== ebgR – HTH-type transcriptional regulator EbgR, Escherichia coli ==

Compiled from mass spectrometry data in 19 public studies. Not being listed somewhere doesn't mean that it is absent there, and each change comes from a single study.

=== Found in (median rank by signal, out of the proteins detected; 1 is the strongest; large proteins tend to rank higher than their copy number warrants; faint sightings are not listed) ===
• cultured cells (Escherichia coli with Escherichia virus T7) — rank 1400 of 2700 (1 study)
• cultured cells — rank 1300 of 2100 (16 studies, middle half 1000 to 1500)
• biofilm — rank 1700 of 2400 (1 study)

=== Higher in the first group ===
• ssrA deletion vs wild type, mid-log in LB, in Escherichia coli BW25113 cultures: 1.5-fold (n=3)
• norvaline added vs no addition, editing-deficient IleRS, in Escherichia coli K-12 cells: 1.5-fold (n=4)
• hfq deletion vs wild type, in Escherichia coli K-12 MG1655 cells grown in Gutnick minimal medium and nitrogen-starved for 24 h: 1.5-fold (n=3)
• lon E240K suppressor vs rnpA49 parent, both at 30 C, in Escherichia coli K-12 MG1655 cultures: 1.4-fold (n=2)
• 5x rnpA49 amplification vs rnpA49 parent, both at 30 C, in Escherichia coli K-12 MG1655 cultures: 1.4-fold (n=2)